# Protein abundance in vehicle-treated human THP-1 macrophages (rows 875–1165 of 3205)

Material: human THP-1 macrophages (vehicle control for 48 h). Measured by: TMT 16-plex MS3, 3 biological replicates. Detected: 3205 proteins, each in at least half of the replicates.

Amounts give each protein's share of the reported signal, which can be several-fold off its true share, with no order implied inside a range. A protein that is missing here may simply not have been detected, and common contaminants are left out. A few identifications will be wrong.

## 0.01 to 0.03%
AARS2 (Alanine--tRNA ligase, mitochondrial); ABRACL (Costars family protein ABRACL); ACAA1 (3-ketoacyl-CoA thiolase, peroxisomal); ACAT2 (Acetyl-CoA acetyltransferase, cytosolic); ACIN1 (Apoptotic chromatin condensation inducer in the nucleus); ACO1 (Cytoplasmic aconitate hydratase); ACOT9 (Acyl-coenzyme A thioesterase 9, mitochondrial); ACSL1 (Long-chain-fatty-acid--CoA ligase 1); ACSL3 (Fatty acid CoA ligase Acsl3); ACY1 (Aminoacylase-1); ADRM1 (Proteasomal ubiquitin receptor ADRM1); AFG3L2 (Mitochondrial inner membrane m-AAA protease component AFG3L2).
AIFM1 (Apoptosis-inducing factor 1, mitochondrial); ALYREF (THO complex subunit 4); ANP32B (Acidic leucine-rich nuclear phosphoprotein 32 family member B); ANXA7 (Annexin A7); AP1M1 (AP-1 complex subunit mu-1); APBB1IP (Amyloid beta A4 precursor protein-binding family B member 1-interacting protein); APEX1 (DNA repair nuclease/redox regulator APEX1); API5 (Apoptosis inhibitor 5); APOBR (Apolipoprotein B receptor); APOE (Apolipoprotein E); ARHGAP1 (Rho GTPase-activating protein 1); ARL3 (ADP-ribosylation factor-like protein 3).
ARMT1 (Damage-control phosphatase ARMT1); ARRB1 (Beta-arrestin-1); ASAH1 (Acid ceramidase); ATG3 (Ubiquitin-like-conjugating enzyme ATG3); ATL3 (Atlastin-3); ATP5MG (ATP synthase F(0) complex subunit g, mitochondrial); ATP5PF (ATP synthase peripheral stalk subunit F6, mitochondrial); ATP6AP1 (V-type proton ATPase subunit S1); ATP6V1D (V-type proton ATPase subunit D); ATP6V1F (V-type proton ATPase subunit F); ATXN2L (Ataxin-2-like protein); BAG6 (Large proline-rich protein BAG6).
BLVRB (Flavin reductase (NADPH)); BPNT1 (3'(2'),5'-bisphosphate nucleotidase 1); BROX (BRO1 domain-containing protein BROX); CAD (Multifunctional protein CAD); CCAR2 (Cell cycle and apoptosis regulator protein 2); CCL20 (C-C motif chemokine 20); CD44 (CD44 antigen); CHMP7 (Charged multivesicular body protein 7); CLTB (Clathrin light chain B); CMAS (N-acylneuraminate cytidylyltransferase); CMC1 (COX assembly mitochondrial protein homolog); CNP (2',3'-cyclic-nucleotide 3'-phosphodiesterase).
CNPY2 (Protein canopy homolog 2); COPS4 (COP9 signalosome complex subunit 4); COPZ1 (Coatomer subunit zeta-1); CORO7 (Coronin-7); COX5B (Cytochrome c oxidase subunit 5B, mitochondrial); CPNE3 (Copine-3); CRKL (Crk-like protein); CTNNBL1 (Beta-catenin-like protein 1); CTSL (Procathepsin L); CUL2 (Cullin-2); CUL3 (Cullin-3); DAB2 (Disabled homolog 2).
DBN1 (Drebrin); DCPS (m7GpppX diphosphatase); DCUN1D1 (DCN1-like protein 1); DDX19A (ATP-dependent RNA helicase DDX19A); DDX21 (Nucleolar RNA helicase 2); DDX39B (Spliceosome RNA helicase DDX39B); DKC1 (H/ACA ribonucleoprotein complex subunit DKC1); DLGAP4 (Disks large-associated protein 4); DNAJA1 (DnaJ homolog subfamily A member 1); DNAJB1 (DnaJ homolog subfamily B member 1); DNAJC13 (DnaJ homolog subfamily C member 13); DNAJC3 (DnaJ homolog subfamily C member 3).
DOCK2 (Dedicator of cytokinesis protein 2); DOP1B (Protein DOP1B); DPP7 (Dipeptidyl peptidase 2); DPYSL3 (Dihydropyrimidinase-related protein 3); DRAP1 (Dr1-associated corepressor); EIF1AY (Eukaryotic translation initiation factor 1A, Y-chromosomal); EIF2AK2 (Interferon-induced, double-stranded RNA-activated protein kinase); EIF2B5 (Translation initiation factor eIF2B subunit epsilon); EIF2S3 (Eukaryotic translation initiation factor 2 subunit 3); EIF3B (Eukaryotic translation initiation factor 3 subunit B); EIF3D (Eukaryotic translation initiation factor 3 subunit D); EIF3E (Eukaryotic translation initiation factor 3 subunit E).
EIF3M (Eukaryotic translation initiation factor 3 subunit M); EIF4A3 (Eukaryotic initiation factor 4A-III); EIF4B (Eukaryotic translation initiation factor 4B); ELOC (Elongin-C); ENOPH1 (Enolase-phosphatase E1); EPS15L1 (Epidermal growth factor receptor substrate 15-like 1); ETFB (Electron transfer flavoprotein subunit beta); FARSA (Phenylalanine--tRNA ligase alpha subunit); FBL (rRNA 2'-O-methyltransferase fibrillarin); FDPS (Farnesyl pyrophosphate synthase); FKBP15 (FK506-binding protein 15); FKBP2 (Peptidyl-prolyl cis-trans isomerase FKBP2).
FMNL1 (Formin-like protein 1); FUBP1 (Far upstream element-binding protein 1); G3BP1 (Ras GTPase-activating protein-binding protein 1); GALNT2 (Polypeptide N-acetylgalactosaminyltransferase 2); GAPVD1 (GTPase-activating protein and VPS9 domain-containing protein 1); GBE1 (1,4-alpha-glucan-branching enzyme); GFM1 (Elongation factor G, mitochondrial); GLG1 (Golgi apparatus protein 1); GLOD4 (Glyoxalase domain-containing protein 4); GMFB (Glia maturation factor beta); GMFG (Glia maturation factor gamma); GMPS (GMP synthase [glutamine-hydrolyzing]).
GNL1 (Guanine nucleotide-binding protein-like 1); GOLGB1 (Golgin subfamily B member 1); GSS (Glutathione synthetase); GSTM1 (Glutathione S-transferase Mu 1); GYG1 (Glycogenin-1); H1-0 (Histone H1.0); H1-10 (Histone H1.10); H1-2 (Histone H1.2); H2AC20 (Histone H2A type 2-C); H2BC26 (Histone H2B type 3-B); HBS1L (HBS1-like protein); HEATR1 (HEAT repeat-containing protein 1).
HEXB (Beta-hexosaminidase subunit beta); HIBCH (3-hydroxyisobutyryl-CoA hydrolase, mitochondrial); HMGCL (Hydroxymethylglutaryl-CoA lyase, mitochondrial); HMOX2 (Heme oxygenase 2); HNRNPUL1 (Heterogeneous nuclear ribonucleoprotein U-like protein 1); HSD17B10 (3-hydroxyacyl-CoA dehydrogenase type-2); HSD17B12 (Very-long-chain 3-oxoacyl-CoA reductase); HSDL2 (Hydroxysteroid dehydrogenase-like protein 2); HTT (Huntingtin); ILKAP (Integrin-linked kinase-associated serine/threonine phosphatase 2C); ITPA (Inosine triphosphate pyrophosphatase); LAMP2 (Lysosome-associated membrane glycoprotein 2).
LAMTOR1 (Ragulator complex protein LAMTOR1); LIPA (Lysosomal acid lipase/cholesteryl ester hydrolase); LSM4 (U6 snRNA-associated Sm-like protein LSm4); LUC7L3 (Luc7-like protein 3); MAGOH (Protein mago nashi homolog); MAP2K1 (Dual specificity mitogen-activated protein kinase kinase 1); MBNL1 (Muscleblind-like protein 1); MIA3 (Transport and Golgi organization protein 1 homolog); MLEC (Malectin); MROH1 (Maestro heat-like repeat-containing protein family member 1); MYDGF (Myeloid-derived growth factor); NAA10 (N-alpha-acetyltransferase 10).
NANS (N-acetylneuraminate-9-phosphate synthase); NAP1L4 (Nucleosome assembly protein 1-like 4); NAPA (Alpha-soluble NSF attachment protein); NAT10 (RNA cytidine acetyltransferase); NCALD (Neurocalcin-delta); NCEH1 (Neutral cholesterol ester hydrolase 1); NDUFAB1 (Acyl carrier protein, mitochondrial); NEDD8 (Ubiquitin-like protein NEDD8); NENF (Neudesin); NOP56 (Nucleolar protein 56); NOP58 (Nucleolar protein 58); NPLOC4 (Nuclear protein localization protein 4 homolog).
NUDT21 (Cleavage and polyadenylation specificity factor subunit 5); NUP155 (Nuclear pore complex protein Nup155); NUP210 (Nuclear pore membrane glycoprotein 210); OPA1 (Dynamin-like GTPase OPA1, mitochondrial); OXR1 (Oxidation resistance protein 1); P4HA1 (Prolyl 4-hydroxylase subunit alpha-1); PAPSS1 (Bifunctional 3'-phosphoadenosine 5'-phosphosulfate synthase 1); PARVA (Alpha-parvin); PDAP1 (28 kDa heat- and acid-stable phosphoprotein); PEA15 (Astrocytic phosphoprotein PEA-15); PEX19 (Peroxisomal biogenesis factor 19); PFDN1 (Prefoldin subunit 1).
PICALM (Phosphatidylinositol-binding clathrin assembly protein); PIP4K2A (Phosphatidylinositol 5-phosphate 4-kinase type-2 alpha); PITPNB (Phosphatidylinositol transfer protein beta isoform); PLCG2 (1-phosphatidylinositol 4,5-bisphosphate phosphodiesterase gamma-2); PLEKHO2 (Pleckstrin homology domain-containing family O member 2); PLOD1 (Procollagen-lysine,2-oxoglutarate 5-dioxygenase 1); PLOD3 (Multifunctional procollagen lysine hydroxylase and glycosyltransferase LH3); PLPBP (Pyridoxal phosphate homeostasis protein); PLS3 (Plastin-3); PMPCA (Mitochondrial-processing peptidase subunit alpha); PPA2 (Inorganic pyrophosphatase 2, mitochondrial); PPFIBP1 (Liprin-beta-1).
PPM1G (Protein phosphatase 1G); PPP5C (Serine/threonine-protein phosphatase 5); PRRC1 (Protein PRRC1); PSAT1 (Phosphoserine aminotransferase); PSMA2 (Proteasome subunit alpha type-2); PSMB1 (Proteasome subunit beta type-1); PSMB2 (Proteasome subunit beta type-2); PSMB7 (Proteasome subunit beta type-7); PSMD7 (26S proteasome non-ATPase regulatory subunit 7); PSMD8 (26S proteasome non-ATPase regulatory subunit 8); PSME3 (Proteasome activator complex subunit 3); PTGES3 (Prostaglandin E synthase 3).
PYCARD (Apoptosis-associated speck-like protein containing a CARD); QNG1 (Queuosine 5'-phosphate N-glycosylase/hydrolase); RAB18 (Ras-related protein Rab-18); RAB1B (Ras-related protein Rab-1B); RAB3GAP1 (Rab3 GTPase-activating protein catalytic subunit); RAB3GAP2 (Rab3 GTPase-activating protein non-catalytic subunit); RABGGTB (Geranylgeranyl transferase type-2 subunit beta); RAC2 (Ras-related C3 botulinum toxin substrate 2); RALA (Ras-related protein Ral-A); RALY (RNA-binding protein Raly); RANBP1 (Ran-specific GTPase-activating protein); RANBP2 (E3 SUMO-protein ligase RanBP2).
RASA1 (Ras GTPase-activating protein 1); RBBP4 (Histone-binding protein RBBP4); RBM12 (RNA-binding protein 12); RBM14 (RNA-binding protein 14); RBM25 (RNA-binding protein 25); RGCC (Regulator of cell cycle RGCC); RHOT2 (Mitochondrial Rho GTPase 2); RMDN1 (Regulator of microtubule dynamics protein 1); RPL15 (Large ribosomal subunit protein eL15); RPL26 (Large ribosomal subunit protein uL24); RPL35 (Large ribosomal subunit protein uL29); RPL36A (Large ribosomal subunit protein eL42).
RPL37A (Large ribosomal subunit protein eL43); RPS6KA3 (Ribosomal protein S6 kinase alpha-3); RRAGC (Ras-related GTP-binding protein C); RTN3 (Reticulon-3); SACM1L (Phosphatidylinositol-3-phosphatase SAC1); SAR1A (Small COPII coat GTPase SAR1A); SARNP (SAP domain-containing ribonucleoprotein); SBDS (Ribosome maturation protein SBDS); SCARB2 (Lysosome membrane protein 2); SCRN3 (Secernin-3); SEC11A (Signal peptidase complex catalytic subunit SEC11A); SEC23B (Protein transport protein Sec23B).
SEC23IP (SEC23-interacting protein); SEC61A1 (Protein transport protein Sec61 subunit alpha isoform 1); SEPTIN7 (Septin-7); SH3GL1 (Endophilin-A2); SLAMF8 (SLAM family member 8); SLC25A1 (Tricarboxylate transport protein, mitochondrial); SLK (STE20-like serine/threonine-protein kinase); SMARCA5 (SWI/SNF-related matrix-associated actin-dependent regulator of chromatin subfamily A member 5); SNCB (Beta-synuclein); SNRPG (Small nuclear ribonucleoprotein G); SNX1 (Sorting nexin-1); SNX3 (Sorting nexin-3).
SNX5 (Sorting nexin-5); SPCS2 (Signal peptidase complex subunit 2); SPR (Sepiapterin reductase); SPTAN1 (Spectrin alpha chain, non-erythrocytic 1); SRP54 (Signal recognition particle subunit SRP54); SRRM1 (Serine/arginine repetitive matrix protein 1); SRRT (Serrate RNA effector molecule homolog); SSBP1 (Single-stranded DNA-binding protein, mitochondrial); SSR1 (Translocon-associated protein subunit alpha); STK4 (Serine/threonine-protein kinase 4); STXBP2 (Syntaxin-binding protein 2); STXBP3 (Syntaxin-binding protein 3).
SUCLG1 (Succinate--CoA ligase [ADP/GDP-forming] subunit alpha, mitochondrial); SUMO2 (Small ubiquitin-related modifier 2); SUPT16H (FACT complex subunit SPT16); SURF4 (Surfeit locus protein 4); TAP1 (Antigen peptide transporter 1); TFRC (Transferrin receptor protein 1); TGFB1 (Transforming growth factor beta-1 proprotein); TIMP3 (Metalloproteinase inhibitor 3); TIPRL (TIP41-like protein); TMED4 (Transmembrane emp24 domain-containing protein 4); TMED5 (Transmembrane emp24 domain-containing protein 5); TMEM109 (Voltage-gated monoatomic cation channel TMEM109).
TMX1 (Thioredoxin-related transmembrane protein 1); TOMM34 (Mitochondrial import receptor subunit TOM34); TOMM40 (Mitochondrial import receptor subunit TOM40 homolog); TRMT10C (tRNA methyltransferase 10 homolog C); TSPO (Translocator protein); TUBA1A (Tubulin alpha-1A chain); TXNL1 (Thioredoxin-like protein 1); TYMP (Thymidine phosphorylase); UAP1L1 (UDP-N-acetylhexosamine pyrophosphorylase-like protein 1); UBE2K (Ubiquitin-conjugating enzyme E2 K); UBE2M (NEDD8-conjugating enzyme Ubc12); UBE2V1 (Ubiquitin-conjugating enzyme E2 variant 1).
UCHL3 (Ubiquitin carboxyl-terminal hydrolase isozyme L3); UCHL5 (Ubiquitin carboxyl-terminal hydrolase isozyme L5); UFC1 (Ubiquitin-fold modifier-conjugating enzyme 1); UFL1 (E3 UFM1-protein ligase 1); UPF1 (Regulator of nonsense transcripts 1); USP9X (Ubiquitin carboxyl-terminal hydrolase 9X); VAV1 (Proto-oncogene vav); VAV3 (Guanine nucleotide exchange factor VAV3); VBP1 (Prefoldin subunit 3); VKORC1L1 (Vitamin K epoxide reductase complex subunit 1-like protein 1); VPS29 (Vacuolar protein sorting-associated protein 29); XPOT (Exportin-T).
YBX1 (Y-box-binding protein 1); YKT6 (Synaptobrevin homolog YKT6); ZC3HAV1 (Zinc finger CCCH-type antiviral protein 1).